**Whole-cell proteome of the human OCI-AML2 acute myeloid leukemia cell line (rows 1–319 of 6070)**

OCI-AML2 is a human acute myeloid leukemia line with myelomonocytic features, derived from a male patient. Cultured cells were lysed whole and profiled by label-free shotgun proteomics as one of a panel of AML lines.

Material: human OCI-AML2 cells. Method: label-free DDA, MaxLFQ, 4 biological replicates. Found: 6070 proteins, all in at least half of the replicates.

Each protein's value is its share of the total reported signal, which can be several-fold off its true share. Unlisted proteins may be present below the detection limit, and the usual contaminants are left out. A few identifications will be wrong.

| gene name | accession | protein | share (%) |
| --- | --- | --- | --- |
| ACTG1 | P63261 | Actin, cytoplasmic 2 | 1.8 |
| HSP90AB1 | P08238 | Heat shock protein HSP 90-beta | 1.3 |
| GAPDH | P04406 | Glyceraldehyde-3-phosphate dehydrogenase | 1.2 |
| EEF1A1/EEF1A1P5 | P68104 | Elongation factor 1-alpha 1 | 1.1 |
| H2BC4/H2BC12/H2BC12L/… | P62807 | Histone H2B type 1-C/E/F/G/I | 0.92 |
| PKM | P14618 | Pyruvate kinase PKM | 0.91 |
| P4HB | P07237 | Protein disulfide-isomerase | 0.87 |
| TUBB | P07437 | Tubulin beta chain | 0.83 |
| HSPA8 | P11142 | Heat shock cognate 71 kDa protein | 0.83 |
| TUBA1B | P68363 | Tubulin alpha-1B chain | 0.73 |
| VIM | P08670 | Vimentin | 0.72 |
| H2AC18/H2AC20 | Q6FI13 | Histone H2A type 2-A | 0.67 |
| EEF2 | P13639 | Elongation factor 2 | 0.64 |
| MYH9 | P35579 | Myosin-9 | 0.64 |
| HNRNPA2B1 | P22626 | Heterogeneous nuclear ribonucleoproteins A2/B1 | 0.62 |
| ALDOA | P04075 | Fructose-bisphosphate aldolase A | 0.61 |
| HSPD1 | P10809 | 60 kDa heat shock protein, mitochondrial | 0.59 |
| NCL | P19338 | Nucleolin | 0.59 |
| CALR | P27797 | Calreticulin | 0.54 |
| LCP1 | P13796 | Plastin-2 | 0.54 |
| ENO1 | P06733 | Alpha-enolase | 0.53 |
| FLNA | P21333 | Filamin-A | 0.45 |
| MSN | P26038 | Moesin | 0.44 |
| H1-2 | P16403 | Histone H1.2 | 0.43 |
| PPIA | P62937 | Peptidyl-prolyl cis-trans isomerase A | 0.42 |
| LDHA | P00338 | L-lactate dehydrogenase A chain | 0.42 |
| HSPA5 | P11021 | Endoplasmic reticulum chaperone BiP | 0.41 |
| HSP90B1 | P14625 | Endoplasmin | 0.41 |
| CFL1 | P23528 | Cofilin-1 | 0.41 |
| PGK1 | P00558 | Phosphoglycerate kinase 1 | 0.41 |
| HNRNPU | Q00839 | Heterogeneous nuclear ribonucleoprotein U | 0.41 |
| HNRNPK | P61978 | Heterogeneous nuclear ribonucleoprotein K | 0.4 |
| H4C1 | P62805 | Histone H4 | 0.4 |
| PRKDC | P78527 | DNA-dependent protein kinase catalytic subunit | 0.38 |
| HSPA9 | P38646 | Stress-70 protein, mitochondrial | 0.37 |
| TLN1 | Q9Y490 | Talin-1 | 0.37 |
| NPM1 | P06748 | Nucleophosmin | 0.34 |
| TPI1 | P60174 | Triosephosphate isomerase | 0.34 |
| PFN1 | P07737 | Profilin-1 | 0.34 |
| FASN | P49327 | Fatty acid synthase | 0.34 |
| PDIA3 | P30101 | Protein disulfide-isomerase A3 | 0.34 |
| AHNAK | Q09666 | Neuroblast differentiation-associated protein AHNAK | 0.33 |
| TKT | P29401 | Transketolase | 0.32 |
| CORO1A | P31146 | Coronin-1A | 0.32 |
| HSP90AA1 | P07900 | Heat shock protein HSP 90-alpha | 0.31 |
| LMNB1 | P20700 | Lamin-B1 | 0.3 |
| ACTN4 | O43707 | Alpha-actinin-4 | 0.3 |
| ARHGDIB | P52566 | Rho GDP-dissociation inhibitor 2 | 0.28 |
| ATP5F1B | P06576 | ATP synthase F(1) complex subunit beta, mitochondrial | 0.27 |
| TMSB4X | P62328 | Thymosin beta-4 | 0.27 |
| PTMA | P06454 | Prothymosin alpha | 0.27 |
| LDHB | P07195 | L-lactate dehydrogenase B chain | 0.26 |
| TPM3 | P06753 | Tropomyosin alpha-3 chain | 0.26 |
| ATP5F1A | P25705 | ATP synthase F(1) complex subunit alpha, mitochondrial | 0.26 |
| YWHAZ | P63104 | 14-3-3 protein zeta/delta | 0.25 |
| PGAM1 | P18669 | Phosphoglycerate mutase 1 | 0.25 |
| H1-5 | P16401 | Histone H1.5 | 0.24 |
| HNRNPM | P52272 | Heterogeneous nuclear ribonucleoprotein M | 0.23 |
| STIP1 | P31948 | Stress-induced-phosphoprotein 1 | 0.23 |
| HNRNPA1 | P09651 | Heterogeneous nuclear ribonucleoprotein A1 | 0.22 |
| GPI | P06744 | Glucose-6-phosphate isomerase | 0.22 |
| CLTC | Q00610 | Clathrin heavy chain 1 | 0.22 |
| MDH2 | P40926 | Malate dehydrogenase, mitochondrial | 0.22 |
| H3C15 | Q71DI3 | Histone H3.2 | 0.21 |
| PARP1 | P09874 | Poly [ADP-ribose] polymerase 1 | 0.21 |
| PCBP1 | Q15365 | Poly(rC)-binding protein 1 | 0.21 |
| SERBP1 | Q8NC51 | SERPINE1 mRNA-binding protein 1 | 0.2 |
| YWHAE | P62258 | 14-3-3 protein epsilon | 0.2 |
| RPS3A | P61247 | Small ribosomal subunit protein eS1 | 0.2 |
| VCP | P55072 | Transitional endoplasmic reticulum ATPase | 0.2 |
| EIF4A1 | P60842 | Eukaryotic initiation factor 4A-I | 0.2 |
| RNH1 | P13489 | Ribonuclease inhibitor | 0.19 |
| CCT8 | P50990 | T-complex protein 1 subunit theta | 0.19 |
| EPRS1 | P07814 | Bifunctional glutamate/proline--tRNA ligase | 0.19 |
| FABP5 | Q01469 | Fatty acid-binding protein 5 | 0.19 |
| RPL3 | P39023 | Large ribosomal subunit protein uL3 | 0.19 |
| FLNB | O75369 | Filamin-B | 0.19 |
| CCT2 | P78371 | T-complex protein 1 subunit beta | 0.19 |
| PLEC | Q15149 | Plectin | 0.18 |
| CANX | P27824 | Calnexin | 0.18 |
| DHX9 | Q08211 | ATP-dependent RNA helicase A | 0.18 |
| EIF5A/EIF5AL1 | P63241 | Eukaryotic translation initiation factor 5A-1 | 0.18 |
| RPS27A | P62979 | Ubiquitin-ribosomal protein eS31 fusion protein | 0.18 |
| CAP1 | Q01518 | Adenylyl cyclase-associated protein 1 | 0.18 |
| XRCC6 | P12956 | X-ray repair cross-complementing protein 6 | 0.18 |
| RPL4 | P36578 | Large ribosomal subunit protein uL4 | 0.18 |
| PTBP1 | P26599 | Polypyrimidine tract-binding protein 1 | 0.18 |
| PRDX1 | Q06830 | Peroxiredoxin-1 | 0.17 |
| PYGL | P06737 | Glycogen phosphorylase, liver form | 0.17 |
| TALDO1 | P37837 | Transaldolase | 0.17 |
| XRCC5 | P13010 | X-ray repair cross-complementing protein 5 | 0.17 |
| RAN | P62826 | GTP-binding nuclear protein Ran | 0.17 |
| LGALS1 | P09382 | Galectin-1 | 0.17 |
| TRIM28 | Q13263 | Transcription intermediary factor 1-beta | 0.17 |
| STMN1 | P16949 | Stathmin | 0.17 |
| TCP1 | P17987 | T-complex protein 1 subunit alpha | 0.17 |
| RPL6 | Q02878 | Large ribosomal subunit protein eL6 | 0.17 |
| HNRNPL | P14866 | Heterogeneous nuclear ribonucleoprotein L | 0.17 |
| HNRNPC | P07910 | Heterogeneous nuclear ribonucleoproteins C1/C2 | 0.16 |
| RPS4X | P62701 | Small ribosomal subunit protein eS4, X isoform | 0.16 |
| HNRNPH1 | P31943 | Heterogeneous nuclear ribonucleoprotein H | 0.16 |
| DDX5 | P17844 | Probable ATP-dependent RNA helicase DDX5 | 0.16 |
| SLC25A6 | P12236 | ADP/ATP translocase 3 | 0.16 |
| CCT3 | P49368 | T-complex protein 1 subunit gamma | 0.16 |
| CAT | P04040 | Catalase | 0.16 |
| CCT5 | P48643 | T-complex protein 1 subunit epsilon | 0.15 |
| PGD | P52209 | 6-phosphogluconate dehydrogenase, decarboxylating | 0.15 |
| CCT6A | P40227 | T-complex protein 1 subunit zeta | 0.15 |
| UBA1 | P22314 | Ubiquitin-like modifier-activating enzyme 1 | 0.15 |
| KPNB1 | Q14974 | Importin subunit beta-1 | 0.15 |
| PABPC1 | P11940 | Polyadenylate-binding protein 1 | 0.15 |
| EEF1G | P26641 | Elongation factor 1-gamma | 0.14 |
| TAGLN2 | P37802 | Transgelin-2 | 0.14 |
| AK2 | P54819 | Adenylate kinase 2, mitochondrial | 0.14 |
| SFPQ | P23246 | Splicing factor, proline- and glutamine-rich | 0.14 |
| CCT4 | P50991 | T-complex protein 1 subunit delta | 0.14 |
| MCM3 | P25205 | DNA replication licensing factor MCM3 | 0.14 |
| IMPDH2 | P12268 | Inosine-5'-monophosphate dehydrogenase 2 | 0.14 |
| CLIC1 | O00299 | Chloride intracellular channel protein 1 | 0.14 |
| RPS2 | P15880 | Small ribosomal subunit protein uS5 | 0.14 |
| SYNCRIP | O60506 | Heterogeneous nuclear ribonucleoprotein Q | 0.14 |
| GDI2 | P50395 | Rab GDP dissociation inhibitor beta | 0.14 |
| NME2 | P22392 | Nucleoside diphosphate kinase B | 0.14 |
| PCNA | P12004 | Proliferating cell nuclear antigen | 0.14 |
| RPS3 | P23396 | Small ribosomal subunit protein uS3 | 0.14 |
| LMNA | P02545 | Prelamin-A/C | 0.14 |
| RPLP2 | P05387 | Large ribosomal subunit protein P2 | 0.14 |
| RACK1 | P63244 | Small ribosomal subunit protein RACK1 | 0.14 |
| EEF1D | P29692 | Elongation factor 1-delta | 0.14 |
| EIF4G1 | Q04637 | Eukaryotic translation initiation factor 4 gamma 1 | 0.14 |
| CALM1 | E7EMB3 | Calmodulin | 0.14 |
| RBBP4 | Q09028 | Histone-binding protein RBBP4 | 0.14 |
| MTHFD1 | P11586 | C-1-tetrahydrofolate synthase, cytoplasmic | 0.13 |
| PTPN6 | P29350 | Tyrosine-protein phosphatase non-receptor type 6 | 0.13 |
| HLA-A | P04439 | HLA class I histocompatibility antigen, A alpha chain | 0.13 |
| RPL12 | P30050 | Large ribosomal subunit protein uL11 | 0.13 |
| MATR3 | A8MXP9 | Matrin-3 | 0.13 |
| RPL7A | P62424 | Large ribosomal subunit protein eL8 | 0.13 |
| RPS19 | P39019 | Small ribosomal subunit protein eS19 | 0.13 |
| TXN | P10599 | Thioredoxin | 0.13 |
| RPLP0/RPLP0P6 | P05388 | Large ribosomal subunit protein uL10 | 0.13 |
| DYNC1H1 | Q14204 | Cytoplasmic dynein 1 heavy chain 1 | 0.13 |
| CES1 | P23141 | Liver carboxylesterase 1 | 0.13 |
| LYZ | P61626 | Lysozyme C | 0.13 |
| HNRNPA3 | P51991 | Heterogeneous nuclear ribonucleoprotein A3 | 0.13 |
| RPL7 | P18124 | Large ribosomal subunit protein uL30 | 0.13 |
| MCM6 | Q14566 | DNA replication licensing factor MCM6 | 0.13 |
| ANXA6 | E5RK69 | Annexin | 0.13 |
| S100A11 | P31949 | Protein S100-A11 | 0.13 |
| HNRNPD | Q14103 | Heterogeneous nuclear ribonucleoprotein D0 | 0.13 |
| ACTN1 | P12814 | Alpha-actinin-1 | 0.13 |
| CSE1L | P55060 | Exportin-2 | 0.13 |
| CCT7 | Q99832 | T-complex protein 1 subunit eta | 0.13 |
| ILF3 | Q12906 | Interleukin enhancer-binding factor 3 | 0.12 |
| GANAB | Q14697 | Neutral alpha-glucosidase AB | 0.12 |
| FH | P07954 | Fumarate hydratase, mitochondrial | 0.12 |
| PDIA6 | Q15084 | Protein disulfide-isomerase A6 | 0.12 |
| HMGB1/HMGB1P1 | P09429 | High mobility group protein B1 | 0.12 |
| HSPH1 | Q92598 | Heat shock protein 105 kDa | 0.12 |
| ACLY | P53396 | ATP-citrate synthase | 0.12 |
| RPS5 | P46782 | Small ribosomal subunit protein uS7 | 0.12 |
| EIF3A | Q14152 | Eukaryotic translation initiation factor 3 subunit A | 0.12 |
| RPL15 | P61313 | Large ribosomal subunit protein eL15 | 0.12 |
| MDH1 | P40925 | Malate dehydrogenase, cytoplasmic | 0.12 |
| PRDX2 | P32119 | Peroxiredoxin-2 | 0.12 |
| NASP | P49321 | Nuclear autoantigenic sperm protein | 0.12 |
| RPL5 | P46777 | Large ribosomal subunit protein uL18 | 0.12 |
| ACTR3 | P61158 | Actin-related protein 3 | 0.12 |
| ANP32A | P39687 | Acidic leucine-rich nuclear phosphoprotein 32 family member A | 0.12 |
| LRPPRC | P42704 | Leucine-rich PPR motif-containing protein, mitochondrial | 0.12 |
| TUBB4B | P68371 | Tubulin beta-4B chain | 0.12 |
| RPL17 | P18621 | Large ribosomal subunit protein uL22 | 0.12 |
| SOD1 | P00441 | Superoxide dismutase [Cu-Zn] | 0.11 |
| ACTC1/ACTA1 | P68032 | Actin, alpha cardiac muscle 1 | 0.11 |
| PRDX6 | P30041 | Peroxiredoxin-6 | 0.11 |
| RPSA | P08865 | Small ribosomal subunit protein uS2 | 0.11 |
| PDIA4 | P13667 | Protein disulfide-isomerase A4 | 0.11 |
| PPP2R1A | P30153 | Serine/threonine-protein phosphatase 2A 65 kDa regulatory subunit A alpha isoform | 0.11 |
| HMGB2 | P26583 | High mobility group protein B2 | 0.11 |
| TUFM | P49411 | Elongation factor Tu, mitochondrial | 0.11 |
| SET | Q01105 | Protein SET | 0.11 |
| PA2G4 | Q9UQ80 | Proliferation-associated protein 2G4 | 0.11 |
| DUT | P33316 | Deoxyuridine 5'-triphosphate nucleotidohydrolase, mitochondrial | 0.11 |
| HNRNPR | O43390 | Heterogeneous nuclear ribonucleoprotein R | 0.11 |
| HSPA4 | P34932 | Heat shock 70 kDa protein 4 | 0.11 |
| MCM4 | P33991 | DNA replication licensing factor MCM4 | 0.11 |
| RPL10A | P62906 | Large ribosomal subunit protein uL1 | 0.11 |
| RNPEP | Q9H4A4 | Aminopeptidase B | 0.11 |
| RPN1 | P04843 | Dolichyl-diphosphooligosaccharide--protein glycosyltransferase subunit 1 | 0.11 |
| KHSRP | Q92945 | Far upstream element-binding protein 2 | 0.1 |
| APEX1 | P27695 | DNA repair nuclease/redox regulator APEX1 | 0.1 |
| MACROH2A1 | O75367 | Core histone macro-H2A.1 | 0.1 |
| TPR | P12270 | Nucleoprotein TPR | 0.1 |
| ANXA1 | P04083 | Annexin A1 | 0.1 |
| AHCY | P23526 | Adenosylhomocysteinase | 0.1 |
| ERP29 | P30040 | Endoplasmic reticulum resident protein 29 | 0.1 |
| DDX39B | Q13838 | Spliceosome RNA helicase DDX39B | 0.099 |
| DDX21 | Q9NR30 | Nucleolar RNA helicase 2 | 0.099 |
| RPL8 | P62917 | Large ribosomal subunit protein uL2 | 0.099 |
| SNRNP200 | O75643 | U5 small nuclear ribonucleoprotein 200 kDa helicase | 0.098 |
| RPS9 | P46781 | Small ribosomal subunit protein uS4 | 0.097 |
| MCM7 | P33993 | DNA replication licensing factor MCM7 | 0.097 |
| IMMT | Q16891 | MICOS complex subunit MIC60 | 0.096 |
| RBMX | P38159 | RNA-binding motif protein, X chromosome | 0.096 |
| YWHAB | P31946 | 14-3-3 protein beta/alpha | 0.095 |
| MKI67 | P46013 | Proliferation marker protein Ki-67 | 0.094 |
| VARS1 | P26640 | Valine--tRNA ligase | 0.094 |
| GCN1 | Q92616 | Stalled ribosome sensor GCN1 | 0.094 |
| PHB1 | P35232 | Prohibitin 1 | 0.094 |
| MYL6 | P60660 | Myosin light polypeptide 6 | 0.093 |
| HSPB1 | P04792 | Heat shock protein beta-1 | 0.093 |
| RPL11 | P62913 | Large ribosomal subunit protein uL5 | 0.093 |
| NONO | Q15233 | Non-POU domain-containing octamer-binding protein | 0.093 |
| SSB | P05455 | Lupus La protein | 0.093 |
| IQGAP1 | P46940 | Ras GTPase-activating-like protein IQGAP1 | 0.093 |
| SND1 | Q7KZF4 | Staphylococcal nuclease domain-containing protein 1 | 0.093 |
| PRPF8 | Q6P2Q9 | Pre-mRNA-processing-splicing factor 8 | 0.092 |
| RPS11 | P62280 | Small ribosomal subunit protein uS17 | 0.092 |
| PAK2 | Q13177 | Serine/threonine-protein kinase PAK 2 | 0.091 |
| RPS13 | P62277 | Small ribosomal subunit protein uS15 | 0.091 |
| GSTP1 | P09211 | Glutathione S-transferase P | 0.09 |
| HNRNPA0 | Q13151 | Heterogeneous nuclear ribonucleoprotein A0 | 0.09 |
| WDR1 | O75083 | WD repeat-containing protein 1 | 0.089 |
| ACAT1 | P24752 | Acetyl-CoA acetyltransferase, mitochondrial | 0.089 |
| YBX1 | P67809 | Y-box-binding protein 1 | 0.088 |
| RPS18 | P62269 | Small ribosomal subunit protein uS13 | 0.088 |
| RPL13 | P26373 | Large ribosomal subunit protein eL13 | 0.087 |
| S100A9 | P06702 | Protein S100-A9 | 0.087 |
| SF3B1 | O75533 | Splicing factor 3B subunit 1 | 0.086 |
| PPIB | P23284 | Peptidyl-prolyl cis-trans isomerase B | 0.085 |
| MCM5 | P33992 | DNA replication licensing factor MCM5 | 0.085 |
| RPS6 | P62753 | Small ribosomal subunit protein eS6 | 0.085 |
| FUS | P35637 | RNA-binding protein FUS | 0.085 |
| PTPRC | P08575 | Receptor-type tyrosine-protein phosphatase C | 0.084 |
| RPS12 | P25398 | Small ribosomal subunit protein eS12 | 0.084 |
| ARPC1B | O15143 | Actin-related protein 2/3 complex subunit 1B | 0.083 |
| HSPE1 | P61604 | 10 kDa heat shock protein, mitochondrial | 0.083 |
| C1QBP | Q07021 | Complement component 1 Q subcomponent-binding protein, mitochondrial | 0.083 |
| MCM2 | P49736 | DNA replication licensing factor MCM2 | 0.083 |
| HNRNPF | P52597 | Heterogeneous nuclear ribonucleoprotein F | 0.082 |
| ATIC | P31939 | Bifunctional purine biosynthesis protein ATIC | 0.082 |
| ARHGDIA | P52565 | Rho GDP-dissociation inhibitor 1 | 0.081 |
| PSMD2 | Q13200 | 26S proteasome non-ATPase regulatory subunit 2 | 0.081 |
| PRDX3 | P30048 | Thioredoxin-dependent peroxide reductase, mitochondrial | 0.081 |
| HCLS1 | P14317 | Hematopoietic lineage cell-specific protein | 0.081 |
| RPL26 | P61254 | Large ribosomal subunit protein uL24 | 0.081 |
| RPS7 | P62081 | Small ribosomal subunit protein eS7 | 0.08 |
| ATP1A1 | P05023 | Sodium/potassium-transporting ATPase subunit alpha-1 | 0.08 |
| FKBP4 | Q02790 | Peptidyl-prolyl cis-trans isomerase FKBP4 | 0.08 |
| MOB4 | Q9Y3A3 | MOB-like protein phocein | 0.08 |
| GMPS | P49915 | GMP synthase [glutamine-hydrolyzing] | 0.079 |
| CA2 | P00918 | Carbonic anhydrase 2 | 0.079 |
| CAPZB | P47756 | F-actin-capping protein subunit beta | 0.079 |
| PPA1 | Q15181 | Inorganic pyrophosphatase | 0.078 |
| SH3BGRL3 | Q9H299 | SH3 domain-binding glutamic acid-rich-like protein 3 | 0.078 |
| EEF1B2 | P24534 | Elongation factor 1-beta | 0.078 |
| YWHAG | P61981 | 14-3-3 protein gamma | 0.078 |
| RPL27A | P46776 | Large ribosomal subunit protein uL15 | 0.078 |
| S100A4 | P26447 | Protein S100-A4 | 0.078 |
| DDX3X | O00571 | ATP-dependent RNA helicase DDX3X | 0.077 |
| RPLP1 | P05386 | Large ribosomal subunit protein P1 | 0.077 |
| IDH2 | P48735 | Isocitrate dehydrogenase [NADP], mitochondrial | 0.077 |
| PRKCSH | P14314 | Glucosidase 2 subunit beta | 0.076 |
| SHMT2 | P34897 | Serine hydroxymethyltransferase, mitochondrial | 0.076 |
| MICAL1 | Q8TDZ2 | [F-actin]-monooxygenase MICAL1 | 0.076 |
| NUMA1 | Q14980 | Nuclear mitotic apparatus protein 1 | 0.076 |
| PDCD6IP | Q8WUM4 | Programmed cell death 6-interacting protein | 0.075 |
| PHGDH | O43175 | D-3-phosphoglycerate dehydrogenase | 0.074 |
| RANBP1 | P43487 | Ran-specific GTPase-activating protein | 0.073 |
| PARK7 | Q99497 | Parkinson disease protein 7 | 0.073 |
| RPS8 | P62241 | Small ribosomal subunit protein eS8 | 0.073 |
| CAPG | P40121 | Macrophage-capping protein | 0.073 |
| RPL18 | Q07020 | Large ribosomal subunit protein eL18 | 0.072 |
| RPS10-NUDT3 | S4R435 | Small ribosomal subunit protein eS10 | 0.072 |
| RPS25 | P62851 | Small ribosomal subunit protein eS25 | 0.071 |
| SQOR | Q9Y6N5 | Sulfide:quinone oxidoreductase, mitochondrial | 0.07 |
| RPL24 | P83731 | Large ribosomal subunit protein eL24 | 0.07 |
| PAICS | P22234 | Bifunctional phosphoribosylaminoimidazole carboxylase/phosphoribosylaminoimidazole succinocarboxamide synthetase | 0.07 |
| PTGES3 | Q15185 | Prostaglandin E synthase 3 | 0.07 |
| DPYSL2 | Q16555 | Dihydropyrimidinase-related protein 2 | 0.069 |
| H2BC21/H2BC11/H2BC3/… | Q16778 | Histone H2B type 2-E | 0.069 |
| SRSF3 | P84103 | Serine/arginine-rich splicing factor 3 | 0.069 |
| RPL10 | P27635 | Large ribosomal subunit protein uL16 | 0.069 |
| SRSF1 | Q07955 | Serine/arginine-rich splicing factor 1 | 0.069 |
| RCC2 | Q9P258 | Protein RCC2 | 0.069 |
| FUBP1 | Q96AE4 | Far upstream element-binding protein 1 | 0.069 |
| ZYX | Q15942 | Zyxin | 0.069 |
| RPS17 | P08708 | Small ribosomal subunit protein eS17 | 0.068 |
| COPA | P53621 | Coatomer subunit alpha | 0.068 |
| HYOU1 | Q9Y4L1 | Hypoxia up-regulated protein 1 | 0.068 |
| VDAC1 | P21796 | Non-selective voltage-gated ion channel VDAC1 | 0.067 |
| ETFA | P13804 | Electron transfer flavoprotein subunit alpha, mitochondrial | 0.067 |
| RAC2 | P15153 | Ras-related C3 botulinum toxin substrate 2 | 0.067 |
| MIF | P14174 | Macrophage migration inhibitory factor | 0.067 |
| NUDC | Q9Y266 | Nuclear migration protein nudC | 0.067 |
| RPL23A | P62750 | Large ribosomal subunit protein uL23 | 0.067 |
| RHOA | P61586 | Transforming protein RhoA | 0.067 |
| IARS1 | P41252 | Isoleucine--tRNA ligase, cytoplasmic | 0.066 |
| EZR | P15311 | Ezrin | 0.066 |
| LRRFIP1 | Q32MZ4 | Leucine-rich repeat flightless-interacting protein 1 | 0.066 |
| GART | P22102 | Trifunctional purine biosynthetic protein adenosine-3 | 0.066 |
| CBX3 | Q13185 | Chromobox protein homolog 3 | 0.065 |
| PCBP2 | Q15366 | Poly(rC)-binding protein 2 | 0.065 |
| RPS14 | P62263 | Small ribosomal subunit protein uS11 | 0.065 |
| DARS1 | P14868 | Aspartate--tRNA ligase, cytoplasmic | 0.065 |
| ANXA5 | P08758 | Annexin A5 | 0.065 |
| SUPT16H | Q9Y5B9 | FACT complex subunit SPT16 | 0.065 |
| EIF3C/EIF3CL | Q99613 | Eukaryotic translation initiation factor 3 subunit C | 0.065 |
| PEBP1 | P30086 | Phosphatidylethanolamine-binding protein 1 | 0.065 |
| CAD | P27708 | Multifunctional protein CAD | 0.065 |
| AARS1 | P49588 | Alanine--tRNA ligase, cytoplasmic | 0.064 |
| ITGB2 | P05107 | Integrin beta-2 | 0.064 |
| RPS20 | P60866 | Small ribosomal subunit protein uS10 | 0.064 |
| BASP1 | P80723 | Brain acid soluble protein 1 | 0.063 |
| MYBBP1A | Q9BQG0 | Myb-binding protein 1A | 0.063 |
| H2AZ2/H2AZ1 | Q71UI9 | Histone H2A.V | 0.063 |
| TOP1 | P11387 | DNA topoisomerase 1 | 0.063 |
| CS | O75390 | Citrate synthase, mitochondrial | 0.063 |
| RPL19 | P84098 | Large ribosomal subunit protein eL19 | 0.063 |

Hematopoietic-restricted cytoskeletal regulators such as coronin-1A, plastin-2 and Rho GDP-dissociation inhibitor 2 rank among the abundant proteins. The Y-chromosome helicase DDX3Y is detected, consistent with a male-derived line.